Mus musculus NAD(P)H pyrophosphatase NUDT13, mitochondrial (Nudt13)

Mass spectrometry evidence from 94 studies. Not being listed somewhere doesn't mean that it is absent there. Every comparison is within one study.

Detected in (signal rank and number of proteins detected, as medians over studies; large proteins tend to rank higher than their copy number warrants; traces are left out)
- brown adipose tissue; rank 1100 of 4300 (11 studies, middle half 940 to 1100)
- subcutaneous adipose tissue; rank 1500 of 6200 (2 studies, 950 to 2000)
- astrocytes; rank 1500 of 6200 (1 study)
- cardiomyocytes; rank 1700 of 5800 (2 studies, 1600 to 1700)
- adipose tissue; rank 2000 of 6500 (1 study)
- heart left ventricle; rank 1700 of 4200 (3 studies, 820 to 2700)
- skeletal muscle fibers; rank 1200 of 1800 (1 study)
- heart infarct border zone; rank 1500 of 2900 (1 study)
- visceral adipose tissue; rank 2400 of 6300 (2 studies, 2100 to 2600)
- heart; rank 2000 of 4500 (19 studies, middle half 1700 to 2200)
- IMG microglial cells; rank 2800 of 8100 (1 study)
- diaphragm; rank 2500 of 6100 (1 study)
- epididymal white adipose tissue; rank 2500 of 6200 (3 studies, 2100 to 3600)
- left ventricle; rank 2300 of 4800 (5 studies, 1100 to 2500)
- soleus muscle; rank 2400 of 4800 (5 studies, 1700 to 2500)
- quadriceps muscle; rank 2400 of 4700 (2 studies, 1900 to 2900)
- right ventricle; rank 2500 of 4900 (3 studies, 2000 to 2700)
- left atrium; rank 2600 of 5300 (2 studies, 1800 to 3400)
- sperm; rank 2400 of 4600 (2 studies, 2200 to 2700)
- immortalized bone marrow-derived macrophages; rank 2700 of 4900 (1 study)
- osteoclasts; rank 2300 of 3400 (1 study)
- right atrium; rank 3000 of 5500 (2 studies, 2200 to 3800)
- small intestine; rank 3400 of 6900 (1 study)
- gastrocnemius muscle; rank 2600 of 4100 (3 studies, 2200 to 3100)
- gonadal white adipocytes; rank 3600 of 7600 (1 study)
- cortex; rank 3700 of 6700 (1 study)
- ML-1 cells; rank 3800 of 7000 (1 study)
- liver; rank 3700 of 6100 (6 studies, 2500 to 7200)
- skeletal muscle; rank 3800 of 6200 (2 studies, 2400 to 5200)
- subcutaneous white adipose tissue; rank 3900 of 6100 (3 studies, 3400 to 4100)
- brain; rank 4000 of 6300 (2 studies, 3900 to 4100)
- kidney; rank 3900 of 5800 (5 studies, 3500 to 6700)
- B16-F10 cells; rank 4600 of 7400 (1 study)
- hypothalamus; rank 4300 of 6300 (1 study)
- CD8+ T cells; rank 4800 of 7700 (1 study)
- hepatoma cells; rank 5100 of 8600 (1 study)
- pancreatic islets; rank 5300 of 8500 (2 studies, 5100 to 5400)
- testis; rank 5300 of 8400 (1 study)
- spinal cord stem cell cultures; rank 5200 of 7700 (1 study)
- embryonic fibroblasts; rank 6200 of 8800 (1 study)

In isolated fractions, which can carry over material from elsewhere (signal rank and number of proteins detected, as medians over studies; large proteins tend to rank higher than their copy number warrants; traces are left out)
- brown adipose tissue, mitochondria; rank 810 of 4300 (1 study)

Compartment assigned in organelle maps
- mitochondrion; liver

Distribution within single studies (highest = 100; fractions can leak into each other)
- left ventricle 100, right ventricle 81, left atrium 45, right atrium 27
- heart 100, subcutaneous white adipose tissue 38, gonadal adipose tissue 31, skeletal muscle 30, down to large intestine 13
- dorsal spinal cord 100, dorsal root ganglion 53, sciatic nerve 1
- fractions of 4T1 cells: motile vesicles 100, 2800 g pellet 74, blebbisomes 54, large extracellular vesicles 20

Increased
- biceps femoris muscle of young mice; voluntary wheel running vs sedentary, male mice at ZT4: 2x (n=3)
- biceps femoris muscle of young mice; voluntary wheel running vs sedentary, male mice at ZT16: 1.9x (n=3)
- biceps femoris muscle of young mice; voluntary wheel running vs sedentary, female mice at ZT4: 1.7x (n=3)
- biceps femoris muscle of young mice; voluntary wheel running vs sedentary, female mice at ZT16: 2.9x (n=3)
- brown adipose tissue of mice; 12 weeks high-fat diet vs chow diet, in wild type: 1.7x (n=4)
- gastrocnemius muscle of adult male mice; COX10 knockout vs wild type: 3x (n=3)
- kidney of C57BL/6J mice; 4 weeks vs 1 week of age: 2.5x (n=10)
- ultrapure mitochondria isolated from liver of adult male C57BL/6N mice on a chow diet; IMT vs vehicle, both on a chow diet: 2.3x (n=3)
- liver of mice; liver-specific Lonp1 knockout vs wild type: 1.9x (n=3)
- cytoplasmic fraction of livers from 3-month-old C57BL/6 mice; hepatocyte-specific Atg7 knockout vs control: 7.7x
- cytoplasmic fraction of livers from 3-month-old C57BL/6 mice; hepatocyte Atg7 knockout with p62 S351A vs control: 5.3x
- cytoplasmic fraction of livers from 3-month-old C57BL/6 mice; hepatocyte Atg7 knockout with p62 T352A vs control: 3.2x
- quadriceps muscle of young mice; voluntary wheel running vs sedentary, female mice at ZT16: 1.6x (n=3)
- back skin of adult mice; zileuton vs vehicle gel, both with imiquimod: 1.7x (n=6)
- subcutaneous white adipose tissue of male C57BL/6J mice; cold (5 °C) vs thermoneutral (30 °C), 3 weeks: 2.4x (n=5)

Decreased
- brown adipose tissue of adult mice; germline Ucp1 knockout vs wild type: 1.4x (n=8)
- interscapular brown adipose tissue of mice; high-fat diet vs normal chow diet: 1.6x (n=4)
- EpCAM+ colonic epithelial cells sorted from distal colon of C57BL/6 mice; wild-type C. rodentium-attached cells (6 dpi) vs uninfected: 1.5x (n=3)
- EpCAM+ colonic epithelial cells sorted from distal colon of C57BL/6 mice; CRM12 C. rodentium-attached cells (6 dpi) vs uninfected: 1.4x (n=3)
- cytoplasmic fraction of livers from 3-month-old C57BL/6 mice; p62 T352A knock-in vs p62 wild type, both with hepatocyte Atg7 knockout: 2.4x
- right ventricle of mice; Pkp2 conditional knockout vs control: 1.4x (n=5)

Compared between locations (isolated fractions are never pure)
- extracellular vesicles from mouse 4T1 breast cancer cells; MoVes vs small EVs: quantified only in MoVes (n=3)
- Mus musculus; dorsal spinal cord vs dorsal root ganglia: 1.9x higher (n=6)
- heart tissue of mice; left atrium vs left ventricle: 2.2x lower (n=3)
- heart tissue of mice; right atrium vs right ventricle: 2.5x lower (n=3)